Chromo domain-containing protein (NCU08362) in Neurospora crassa

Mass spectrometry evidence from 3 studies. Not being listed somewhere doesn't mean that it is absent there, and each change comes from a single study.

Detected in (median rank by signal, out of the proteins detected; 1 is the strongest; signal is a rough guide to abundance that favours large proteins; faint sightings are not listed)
cultured cells: no. 1900 of 3200 (2 studies, 1800 to 2000)
mycelium: no. 2200 of 3600 (1 study)
conidia: no. 2200 of 3600 (1 study)